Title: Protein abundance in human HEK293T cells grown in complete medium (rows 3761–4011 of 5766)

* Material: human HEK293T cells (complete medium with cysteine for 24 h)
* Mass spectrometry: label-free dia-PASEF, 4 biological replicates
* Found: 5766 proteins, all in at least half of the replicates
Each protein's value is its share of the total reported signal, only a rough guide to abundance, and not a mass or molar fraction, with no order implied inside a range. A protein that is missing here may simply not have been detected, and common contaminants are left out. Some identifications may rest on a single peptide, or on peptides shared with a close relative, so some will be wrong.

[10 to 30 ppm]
Putative protein-lysine deacylase ABHD14B (ABHD14B); Abl interactor 2 (ABI2); Acetyl-CoA carboxylase 1 (ACACA); Short/branched chain specific acyl-CoA dehydrogenase, mitochondrial (ACADSB); Acyl-coenzyme A thioesterase 13 (ACOT13); A-kinase anchor protein 17A (AKAP17A); Mitochondrial 10-formyltetrahydrofolate dehydrogenase (ALDH1L2); Delta-1-pyrroline-5-carboxylate dehydrogenase, mitochondrial (ALDH4A1); Anaphase-promoting complex subunit 7 (ANAPC7); Annexin A1 (ANXA1); AP-1 complex-associated regulatory protein (AP1AR); Amyloid beta precursor protein binding family B member 1 (APBB1); Methylthioribulose-1-phosphate dehydratase (APIP).
Armadillo repeat-containing protein 1 (ARMC1); Arsenite methyltransferase (AS3MT); ATPase family AAA domain-containing protein 2B (ATAD2B); Autophagy-related protein 13 (ATG13); ATP synthase F(0) complex subunit g, mitochondrial (ATP5MG); Aurora kinase B (AURKB); Bromo adjacent homology domain-containing 1 protein (BAHD1); Breakpoint cluster region protein (BCR); BET1-like protein (BET1L); BRCA1-associated protein (BRAP); Bromodomain-containing protein 9 (BRD9); Uncharacterized protein C11orf96 (C11orf96); Calcium-binding protein 39 (CAB39).
Voltage-dependent calcium channel subunit alpha-2/delta-1 (CACNA2D1); Calpain-1 catalytic subunit (CAPN1); Coiled-coil domain-containing protein 138 (CCDC138); Cell division cycle protein 16 homolog (CDC16); Cell division cycle 7-related protein kinase (CDC7); Parafibromin (CDC73); Cell division cycle-associated protein 4 (CDCA4); Cadherin-1 (CDH1); Cyclin-dependent kinase 4 (CDK4); CDK5 regulatory subunit-associated protein 3 (CDK5RAP3); Chromodomain Y-like protein (CDYL); Centromere protein U (CENPU); Cilia- and flagella-associated protein 97 (CFAP97).
Chromodomain-helicase-DNA-binding protein 6 (CHD6); Chromosome transmission fidelity protein 18 homolog (CHTF18); H(+)/Cl(-) exchange transporter 7 (CLCN7); Carboxymethylenebutenolidase homolog (CMBL); Consortin (CNST); Centrobin (CNTROB); Conserved oligomeric Golgi complex subunit 4 (COG4); Cleavage and polyadenylation specificity factor subunit 1 (CPSF1); Capping protein-inhibiting regulator of actin dynamics (CRACD); CREB/ATF bZIP transcription factor (CREBZF); Protein disulfide isomerase CRELD1 (CRELD1); Cysteine-rich protein 2 (CRIP2); Cullin-1 (CUL1).
Cullin-2 (CUL2); Small ribosomal subunit protein mS29 (DAP3); Aspartate--tRNA ligase, mitochondrial (DARS2); Dysbindin domain-containing protein 1 (DBNDD1); DDB1- and CUL4-associated factor 1 (DCAF1); Discoidin, CUB and LCCL domain-containing protein 1 (DCBLD1); L-xylulose reductase (DCXR); Probable ATP-dependent RNA helicase DDX47 (DDX47); DnaJ homolog subfamily C member 21 (DNAJC21); Dynamin-2 (DNM2); Zinc finger protein DPF3 (DPF3); Kinetochore-associated protein DSN1 homolog (DSN1); Dystonin (DST).
Transcription factor E2F3 (E2F3); Transcription factor E4F1 (E4F1); Delta(3,5)-Delta(2,4)-dienoyl-CoA isomerase, mitochondrial (ECH1); Epidermal growth factor receptor (EGFR); Translation initiation factor eIF2B subunit gamma (EIF2B3); Translation initiation factor eIF2B subunit delta (EIF2B4); EARP and GARP complex-interacting protein 1 (EIPR1); Elongator complex protein 1 (ELP1); Ribosomal RNA small subunit methyltransferase NEP1 (EMG1); Band 4.1-like protein 1 (EPB41L1); Enhancer of polycomb homolog 2 (EPC2); DNA excision repair protein ERCC-5 (ERCC5); Exocyst complex component 7 (EXOC7).
Exosome complex component RRP46 (EXOSC5); Protein FAM161A (FAM161A); Protein FAM53B (FAM53B); Protein FAM98A (FAM98A); Fanconi anemia group I protein (FANCI); Ferric-chelate reductase 1 (FRRS1); Ferritin heavy chain (FTH1); Galanin peptides (GAL); Galactokinase (GALK1); Transcription factor GATA-4 (GATA4); Glutamine--fructose-6-phosphate aminotransferase [isomerizing] 1 (GFPT1); Guanine nucleotide-binding protein subunit alpha-13 (GNA13); Glypican-6 (GPC6).
GPN-loop GTPase 1 (GPN1); Probable glutathione peroxidase 8 (GPX8); Glutathione reductase, mitochondrial (GSR); Trifunctional enzyme subunit alpha, mitochondrial (HADHA); HEAT repeat-containing protein 1 (HEATR1); Heterogeneous nuclear ribonucleoprotein L-like (HNRNPLL); Heat shock 70 kDa protein 13 (HSPA13); DNA-binding protein inhibitor ID-4 (ID4); Inhibitor of growth protein 1 (ING1); Integrator complex subunit 3 (INTS3); Importin-8 (IPO8); Probable E3 ubiquitin-protein ligase IRF2BPL (IRF2BPL); Insulin gene enhancer protein ISL-2 (ISL2).
Integrin alpha-6 (ITGA6); Protein jagunal homolog 1 (JAGN1); Keratinocyte-associated transmembrane protein 2 (KCT2); KH homology domain-containing protein 4 (KHDC4); Kinesin heavy chain isoform 5A (KIF5A); KIF-binding protein (KIFBP); Glutathione S-transferase LANCL1 (LANCL1); Serine/threonine-protein kinase LATS1 (LATS1); Protein LIAT1 (LIAT1); Lysosomal acid lipase/cholesteryl ester hydrolase (LIPA); Lethal(2) giant larvae protein homolog 1 (LLGL1); Serine/threonine-protein kinase LMTK2 (LMTK2); Leucine zipper putative tumor suppressor 2 (LZTS2).
Mitogen-activated protein kinase 7 (MAPK7); Serine/threonine-protein kinase MARK2 (MARK2); Histone-lysine N-methyltransferase MECOM (MECOM); tRNA N(3)-cytidine methyltransferase METTL2A (METTL2A); E3 ubiquitin-protein ligase MGRN1 (MGRN1); MICAL-like protein 1 (MICALL1); MICOS complex subunit MIC10 (MICOS10); Ubiquitin carboxyl-terminal hydrolase MINDY-2 (MINDY2); Multiple inositol polyphosphate phosphatase 1 (MINPP1); Corrinoid adenosyltransferase MMAB (MMAB); ER membrane protein complex subunit 5 (MMGT1); MOB kinase activator 1B (MOB1B/MOB1A); Mannose-P-dolichol utilization defect 1 protein (MPDU1).
Small ribosomal subunit protein mS35 (MRPS35); DNA mismatch repair protein Msh3 (MSH3); Protein misato homolog 1 (MSTO1); Metaxin-2 (MTX2); N-alpha-acetyltransferase 30 (NAA30); Nucleus accumbens-associated protein 1 (NACC1); NBPF family member NBPF10 (NBPF10/NBPF20/NBPF9/…); Nectin-1 (NECTIN1); Nectin-3 (NECTIN3); Nuclear factor of activated T-cells, cytoplasmic 1 (NFATC1); NF-kappa-B inhibitor epsilon (NFKBIE); Nischarin (NISCH); Histone-lysine N-methyltransferase NSD2 (NSD2).
5'(3')-deoxyribonucleotidase, cytosolic type (NT5C); N-terminal Xaa-Pro-Lys N-methyltransferase 1 (NTMT1); Centriole and centriolar satellite protein OFD1 (OFD1); Prolyl 3-hydroxylase OGFOD1 (OGFOD1); ORM1-like protein 3 (ORMDL3); Proton-activated chloride channel (PACC1); ProSAAS (PCSK1N); Programmed cell death protein 2-like (PDCD2L); 2',5'-phosphodiesterase 12 (PDE12); Chronophin (PDXP); Serine/threonine-protein phosphatase PGAM5, mitochondrial (PGAM5); Polyhomeotic-like protein 3 (PHC3); Phosphatidylinositol transfer protein alpha isoform (PITPNA).
Pleckstrin homology domain-containing family G member 3 (PLEKHG3); Mitochondrial-processing peptidase subunit alpha (PMPCA); Polyribonucleotide nucleotidyltransferase 1, mitochondrial (PNPT1); DNA-directed RNA polymerase II subunit RPB2 (POLR2B); DNA-directed RNA polymerase III subunit RPC7-like (POLR3GL); Serum paraoxonase/arylesterase 2 (PON2); Ribonuclease P protein subunit p20 (POP7); Peptidyl-prolyl cis-trans isomerase A-like 4A (PPIAL4A); Phostensin (PPP1R18); Serine/threonine-protein phosphatase 2A 56 kDa regulatory subunit delta isoform (PPP2R5D); Histone-lysine N-methyltransferase PRDM16 (PRDM16); Interferon-inducible double-stranded RNA-dependent protein kinase activator A (PRKRA); Proteasome assembly chaperone 1 (PSMG1).
Tyrosine-protein phosphatase non-receptor type 13 (PTPN13); Transcriptional regulator protein Pur-beta (PURB); Sulfhydryl oxidase 2 (QSOX2); Queuine tRNA-ribosyltransferase catalytic subunit 1 (QTRT1); Ras-related protein Rab-31 (RAB31); Prenylated Rab acceptor protein 1 (RABAC1); Rac GTPase-activating protein 1 (RACGAP1); RalA-binding protein 1 (RALBP1); Ran-binding protein 10 (RANBP10); RNA-binding motif protein, X-linked 2 (RBMX2); RNA binding motif protein, X-linked-like-1 (RBMXL1); Transcription factor p65 (RELA); Replication factor C subunit 5 (RFC5).
RAB7A-interacting MON1-CCZ1 complex subunit 1 (RIMOC1); Regulator of microtubule dynamics protein 1 (RMDN1); E3 ubiquitin-protein ligase RNF13 (RNF13); NAD(+) hydrolase SARM1 (SARM1); Syndecan-2 (SDC2); Protein transport protein Sec24D (SEC24D); Selenocysteine insertion sequence-binding protein 2 (SECISBP2); Septin-8 (SEPTIN8); Histone-lysine N-methyltransferase SETDB1 (SETDB1); Seizure 6-like protein 2 (SEZ6L2); SH2 domain-containing protein 2A (SH2D2A); SH3 domain-binding glutamic acid-rich-like protein 2 (SH3BGRL2); Monocarboxylate transporter 10 (SLC16A10).
Sodium/myo-inositol cotransporter (SLC5A3); Sodium-dependent multivitamin transporter (SLC5A6); Sodium/hydrogen exchanger 6 (SLC9A6); Acid sphingomyelinase-like phosphodiesterase 3b (SMPDL3B); snRNA-activating protein complex subunit 5 (SNAPC5); SPATS2-like protein (SPATS2L); Single-stranded DNA-binding protein 3 (SSBP3); Metalloreductase STEAP3 (STEAP3); Stomatin (STOM); Syntaxin-3 (STX3); Succinate--CoA ligase [ADP-forming] subunit beta, mitochondrial (SUCLA2); TGF-beta-activated kinase 1 and MAP3K7-binding protein 3 (TAB3); Transcription initiation factor TFIID subunit 13 (TAF13).
Transcription initiation factor TFIID subunit 6 (TAF6); Transcription initiation factor TFIID subunit 8 (TAF8); Protein TASOR (TASOR); Tubulin-specific chaperone C (TBCC); Tesmin (TESMIN); Transcription factor EB (TFEB); THO complex subunit 6 (THOC6); Thymocyte nuclear protein 1 (THYN1); Mitochondrial import inner membrane translocase subunit Tim10 B (TIMM10B); Mitochondrial import inner membrane translocase subunit Tim23 (TIMM23/TIMM23B); Porimin (TMEM123); Transmembrane protein 131 (TMEM131); Transmembrane protein 131-like (TMEM131L).
Transmembrane protein 230 (TMEM230); Tropomodulin-2 (TMOD2); Trinucleotide repeat-containing gene 6C protein (TNRC6C); TOM1-like protein 1 (TOM1L1); E3 ubiquitin-protein ligase Topors (TOPORS); Trafficking protein particle complex subunit 3 (TRAPPC3); Tetratricopeptide repeat protein 19, mitochondrial (TTC19); Ubiquitin-conjugating enzyme E2 E1 (UBE2E1); Ubiquitin-conjugating enzyme E2 Q1 (UBE2Q1); Ubinuclein-2 (UBN2); Uridine 5'-monophosphate synthase (UMPS); Ubiquinol-cytochrome c reductase complex assembly factor 6 (UQCC6); Ubiquitin carboxyl-terminal hydrolase 25 (USP25).
Ubiquitin carboxyl-terminal hydrolase 39 (USP39); WAS protein family homolog 6 (WASH6P); WD repeat-containing protein 5 (WDR5); WD repeat-containing protein 89 (WDR89); Wolframin (WFS1); YY1-associated factor 2 (YAF2); Zinc finger and BTB domain-containing protein 14 (ZBTB14); Protein archease (ZBTB8OS); Zinc finger CCCH domain-containing protein 6 (ZC3H6); AN1-type zinc finger protein 1 (ZFAND1); Zinc finger homeobox protein 4 (ZFHX4); Zinc finger MIZ domain-containing protein 2 (ZMIZ2); Zinc finger protein 22 (ZNF22).
Zinc finger protein 507 (ZNF507); Zinc finger protein 652 (ZNF652); Zinc finger protein 691 (ZNF691); Zinc finger protein 771 (ZNF771).